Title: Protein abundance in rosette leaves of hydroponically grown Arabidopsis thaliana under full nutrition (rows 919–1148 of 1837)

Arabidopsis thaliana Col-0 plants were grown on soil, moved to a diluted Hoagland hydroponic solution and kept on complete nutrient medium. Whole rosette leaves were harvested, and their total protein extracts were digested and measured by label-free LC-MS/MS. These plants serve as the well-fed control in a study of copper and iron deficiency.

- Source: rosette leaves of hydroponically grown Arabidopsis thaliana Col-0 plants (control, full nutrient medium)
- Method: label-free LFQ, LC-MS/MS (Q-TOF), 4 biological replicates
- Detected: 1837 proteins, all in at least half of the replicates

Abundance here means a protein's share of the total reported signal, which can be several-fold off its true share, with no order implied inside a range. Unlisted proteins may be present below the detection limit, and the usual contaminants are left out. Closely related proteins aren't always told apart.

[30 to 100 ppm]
gene	description
ABCG36	ABC transporter G family member 36
ABCI6	ABC transporter I family member 6, chloroplastic
ACCT2	Acetyl-CoA acetyltransferase 2
ACT3/ACT1	Actin-3
AGAL1	Alpha-galactosidase 1
AILP1	Aluminum induced protein with YGL and LRDR motifs
AIP1-2	Actin-interacting protein 1-2
AIR12	Auxin-induced in root cultures protein 12
AKR2B	Ankyrin repeat domain-containing protein 2B
AMC4	Metacaspase-4
ANN2	Annexin D2
AOC4	Allene oxide cyclase 4, chloroplastic
APS2	ATP sulfurylase 2
APT1	Adenine phosphoribosyltransferase 1, chloroplastic
ARP1	Large ribosomal subunit protein uL3z
At1g01800	AT1G01800 protein
At1g17220	Translation initiation factor IF-2, chloroplastic
At1g21440	At1g21440
At1g21680	DPP6 N-terminal domain-like protein
At1g49750	At1g49750
At1g52360	Coatomer subunit beta'-2
At1g56050	Obg-like ATPase 1
At1g68590	Small ribosomal subunit protein cS23z
At1g73110	Ribulose bisphosphate carboxylase/oxygenase activase, chloroplastic
At1g74260	Probable phosphoribosylformylglycinamidine synthase, chloroplastic/mitochondrial
At1g75280	Isoflavone reductase homolog P3
At2g17340	Damage-control phosphatase At2g17340
At2g18110	Elongation factor 1-delta 2
At2g20360	NADH dehydrogenase [ubiquinone] 1 alpha subcomplex subunit 9, mitochondrial
At2g20760	Clathrin light chain 1
At2g21250	NAD(P)-linked oxidoreductase superfamily protein
At2g21960	Expressed protein
At2g30930	Expressed protein
At2g32520	Alpha/beta-Hydrolases superfamily protein
At2g34460	Uncharacterized protein At2g34460, chloroplastic
At2g45990	AT2G45990 protein
At3g15020	Malate dehydrogenase 2, mitochondrial
At3g28300/At3g28290	UPF0496 protein At3g28300
At3g44620	acid phosphatase
At3g49470	Nascent polypeptide-associated complex subunit alpha-like protein 2
At4g02580	NADH dehydrogenase [ubiquinone] flavoprotein 2, mitochondrial
At4g08520	Coatomer subunit zeta-3
At4g09670	Uncharacterized oxidoreductase At4g09670
At4g11175	Translation initiation factor IF-1, chloroplastic
At4g17830	Acetylornithine deacetylase
At4g25900	glucose-6-phosphate 1-epimerase
At5g01650	Tautomerase/MIF superfamily protein
At5g05010	Coatomer subunit delta
At5g06060	Tropinone reductase homolog At5g06060
At5g08530	NADH dehydrogenase [ubiquinone] flavoprotein 1, mitochondrial
At5g13850	Nascent polypeptide-associated complex subunit alpha-like protein 3
At5g13980	Probable alpha-mannosidase At5g13980
At5g19370	Rhodanese-like/PpiC domain-containing protein 12, chloroplastic
At5g20160	Ribosomal protein L7Ae/L30e/S12e/Gadd45 family protein
At5g27470	Serine--tRNA ligase, cytoplasmic
At5g45170	At5g45170
At5g47030	ATP synthase subunit delta', mitochondrial
At5g47840	Adenylate kinase 2, chloroplastic
At5g48480	Uncharacterized protein At5g48480
ATP1	Probable pterin-4-alpha-carbinolamine dehydratase, chloroplastic
AXS1	UDP-D-apiose/UDP-D-xylose synthase 1
BCAT4	Methionine aminotransferase BCAT4
BCAT5	Branched-chain-amino-acid aminotransferase 5, chloroplastic
BOLA4	Protein BOLA4, chloroplastic/mitochondrial
BTF3	Basic transcription factor 3
BXL4	Beta-D-xylosidase 4
CAD7	Cinnamyl alcohol dehydrogenase 7
CAM5/CAM6/CAM7/…	Calmodulin-5
CARA	Carbamoyl phosphate synthase small chain, chloroplastic
CATHB3	Cathepsin B-like protease 3
CBR1	NADH--cytochrome b5 reductase 1
CCS	Copper chaperone for superoxide dismutase, chloroplastic/cytosolic
CCT1	T-complex protein 1 subunit alpha
CEQORH	Chloroplast envelope quinone oxidoreductase homolog
CHL	Chloroplastic lipocalin
CHLI2	Magnesium-chelatase subunit ChlI-2, chloroplastic
CIB22	NADH dehydrogenase [ubiquinone] 1 beta subcomplex subunit 9
CLPP3	ATP-dependent Clp protease proteolytic subunit 3, chloroplastic
CLPP6	ATP-dependent Clp protease proteolytic subunit 6, chloroplastic
COX5B-1	Cytochrome c oxidase subunit 5b-1, mitochondrial
CRT3	Calreticulin-3
CXE12	Probable carboxylesterase 12
CYP19-3	Peptidyl-prolyl cis-trans isomerase CYP19-3
CYP19-4	Peptidyl-prolyl cis-trans isomerase CYP19-4
CYP26-2	Peptidyl-prolyl cis-trans isomerase CYP26-2, chloroplastic
CYP28	Peptidyl-prolyl cis-trans isomerase CYP28, chloroplastic
CYT1	Mannose-1-phosphate guanylyltransferase 1
DEGP2	Protease Do-like 2, chloroplastic
DJ1A	Protein DJ-1 homolog A
EIF(ISO)4G1	Eukaryotic translation initiation factor isoform 4G-1
EIF3G1	Eukaryotic translation initiation factor 3 subunit G
EMB1027	Arginine--tRNA ligase, chloroplastic/mitochondrial
EMB86	Alanine--tRNA ligase, chloroplastic/mitochondrial
ENODL19	Early nodulin-like protein 19
ERD10	Dehydrin ERD10
F21O3.19	2Fe-2S ferredoxin-like superfamily protein
F26G5_50	At3g44100
FLA1	Fasciclin-like arabinogalactan protein 1
FLU	Protein FLUORESCENT IN BLUE LIGHT, chloroplastic
FPS1	Farnesyl pyrophosphate synthase 1, mitochondrial
FSD1	Superoxide dismutase [Fe] 1, chloroplastic
FTSH8	ATP-dependent zinc metalloprotease FTSH 8, chloroplastic
GATB	Glutamyl-tRNA(Gln) amidotransferase subunit B, chloroplastic/mitochondrial
GDI2	Guanosine nucleotide diphosphate dissociation inhibitor 2
GGAT2	Glutamate--glyoxylate aminotransferase 2
GLB1	Nitrogen regulatory protein P-II homolog
GLN1-3	Glutamine synthetase cytosolic isozyme 1-3
GLP1	Germin-like protein subfamily 3 member 1
GRF7	14-3-3-like protein GF14 nu
HISN1A	ATP phosphoribosyltransferase 1, chloroplastic
HO1	Heme oxygenase 1, chloroplastic
HPR2	Glyoxylate/hydroxypyruvate reductase A HPR2
HSP90-2	Heat shock protein 90-2
IMDH2	3-isopropylmalate dehydrogenase 2, chloroplastic
IMDH3	3-isopropylmalate dehydrogenase 3, chloroplastic
IPMS1	2-isopropylmalate synthase 1, chloroplastic
IPP2	Isopentenyl-diphosphate Delta-isomerase II, chloroplastic
IRP5	Alba DNA/RNA-binding protein
KAB1	Probable voltage-gated potassium channel subunit beta
KAS2	3-oxoacyl-[acyl-carrier-protein] synthase II, chloroplastic
KAT5	3-ketoacyl-CoA thiolase 5, peroxisomal
KPNB1	Importin subunit beta-1
LIL3.2	Light-harvesting complex-like protein 3 isotype 2, chloroplastic
MAB16.20	Alpha/beta-Hydrolases superfamily protein
MAH20.10	Ribosomal RNA small subunit methyltransferase J
MAP1B	Methionine aminopeptidase 1B, chloroplastic
MAP65-1	65-kDa microtubule-associated protein 1
MBG8.2	At5g54760
MCD7.8	Pyruvate kinase
MED24.18	Thioredoxin family protein
MES2	Methylesterase 2
MJC20.18	Uncharacterized protein At5g42070
MORF9	Multiple organellar RNA editing factor 9, chloroplastic
MQD19.19	Aluminum induced protein with YGL and LRDR motifs
NAA15	Tetratricopeptide repeat (TPR)-containing protein
NAD-ME2	NAD-dependent malic enzyme 2, mitochondrial
NAD9	NADH dehydrogenase [ubiquinone] iron-sulfur protein 3
NAGK	Acetylglutamate kinase, chloroplastic
ndhN	NAD(P)H-quinone oxidoreductase subunit N, chloroplastic
ndhU	NAD(P)H-quinone oxidoreductase subunit U, chloroplastic
NLP3	Omega-amidase, chloroplastic
NSP1/NSP4	Thiohydroximate-O-sulfate sulfur/sulfate-lyase (nitrile-forming) NSP1
NTF2	Nuclear transport factor 2
NTR2	Thioredoxin reductase 2
OHP2	Light-harvesting complex-like protein OHP2, chloroplastic
OSCA3.1	Hyperosmolality-gated Ca2+ permeable channel 3.1
OTC	Ornithine transcarbamylase, chloroplastic
PER42	Peroxidase 42
petD	Cytochrome b6-f complex subunit 4
PGD1	6-phosphogluconate dehydrogenase, decarboxylating 1, chloroplastic
PGIC	Glucose-6-phosphate isomerase, cytosolic
PGR5	Protein PROTON GRADIENT REGULATION 5, chloroplastic
PHB2	Prohibitin-2, mitochondrial
PHOS32	Universal stress protein PHOS32
PHOT2	Phototropin-2
PIFI	Post-illumination chlorophyll fluorescence increase
PLAT1	PLAT domain-containing protein 1
PNSL1	Photosynthetic NDH subunit of lumenal location 1, chloroplastic
PP2AA1	Serine/threonine-protein phosphatase 2A 65 kDa regulatory subunit A alpha isoform
PPA1/PPA5	Soluble inorganic pyrophosphatase 1
PPC3-1.2/At4g28400	Probable protein phosphatase 2C 20
PPD3	PsbP domain-containing protein 3, chloroplastic
PPDK	Pyruvate, phosphate dikinase 1, chloroplastic
PRF3/PRF5	Profilin-3
PTAC17	At1g80480
PYG7	Tetratricopeptide repeat domain-containing protein PYG7, chloroplastic
PYRB	Aspartate carbamoyltransferase, chloroplastic
PYRE-F	Uridine 5'-monophosphate synthase
QCR7-1	Cytochrome b-c1 complex subunit 7-1, mitochondrial
RABB1C	Ras-related protein RABB1c
RABG3F	Ras-related protein RABG3f
RABH1B/RABH1E	Ras-related protein RABH1b
RACK1B	Small ribosomal subunit protein RACK1y
RBB1	A-kinase anchor-like protein
RBP45C	Polyadenylate-binding protein RBP45C
RD2	Adenine nucleotide alpha hydrolases-like superfamily protein
RD29A	Low-temperature-induced 78 kDa protein
RER4	Protein RETICULATA-RELATED 4, chloroplastic
RPL10A/RPL10C/RPL10B	Large ribosomal subunit protein uL16z
RPL13AB	Large ribosomal subunit protein uL13y
RPL14B	Large ribosomal subunit protein eL14y
RPL18AB/RPL18AD	Large ribosomal subunit protein eL20y
rpl22	Large ribosomal subunit protein uL22c
RPL34B/RPL34A/RPL34C	Large ribosomal subunit protein eL34y
RPL38A	Large ribosomal subunit protein eL38z/eL38y
RPL6A	Large ribosomal subunit protein eL6z
RPN10	26S proteasome non-ATPase regulatory subunit 4 homolog
RPN11	26S proteasome non-ATPase regulatory subunit 14 homolog
RPN2A	26S proteasome non-ATPase regulatory subunit 1 homolog A
RPN5A/RPN5B	26S proteasome non-ATPase regulatory subunit 12 homolog A
RPN7	26S proteasome non-ATPase regulatory subunit 6 homolog
RPS13B/RPS13A	Small ribosomal subunit protein uS15y
RPS19C/RPS19B	Small ribosomal subunit protein eS19x
RPS25B	Small ribosomal subunit protein eS25y
RPS2B/RPS2A	Small ribosomal subunit protein uS5y/uS5u/uS5v
rps4	Small ribosomal subunit protein uS4c
RPT1A	26S proteasome regulatory subunit 7 homolog A
SAM1	S-adenosylmethionine synthase 1
SAP2	Eukaryotic aspartyl protease family protein
SEC31B	Protein transport protein SEC31 homolog B
SHM3	Serine hydroxymethyltransferase 3, chloroplastic
SKL1	Probable inactive shikimate kinase like 1, chloroplastic
SKP1A	SKP1-like protein 1A
SOT18	Cytosolic sulfotransferase 18
SPP2	Probable sucrose-phosphatase 2
STR11	Rhodanese-like domain-containing protein 11, chloroplastic
STR16	Thiosulfate sulfurtransferase 16, chloroplastic
SWIB2	Expressed protein
SYNC1	Asparagine--tRNA ligase, cytoplasmic 1
TATB	Sec-independent protein translocase protein TATB, chloroplastic
THRRS	Threonine--tRNA ligase, mitochondrial 1
TIC214	Protein TIC 214
TIF3B1	Eukaryotic translation initiation factor 3 subunit B
TIF3D1	Eukaryotic translation initiation factor 3 subunit D
TIF3H1	Eukaryotic translation initiation factor 3 subunit H
TIM9	Mitochondrial import inner membrane translocase subunit TIM9
TL20.3	Thylakoid lumenal protein TL20.3, chloroplastic
TLL1	At1g45200
TOM40-1	Mitochondrial import receptor subunit TOM40-1
UCR1-1/UCR1-2	Cytochrome b-c1 complex subunit Rieske-1, mitochondrial
UEV1D	Ubiquitin-conjugating enzyme E2 variant 1D
UPP	Uracil phosphoribosyltransferase, chloroplastic
UVR8	Ultraviolet-B receptor UVR8
VEP1	3-oxo-Delta(4,5)-steroid 5-beta-reductase
VHA-a3	V-type proton ATPase subunit a3
VHA-H	V-type proton ATPase subunit H
VTC4	Inositol-phosphate phosphatase
XK2	Xylulose kinase 2
XTH6	Probable xyloglucan endotransglucosylase/hydrolase protein 6
ZDS1	Zeta-carotene desaturase, chloroplastic/chromoplastic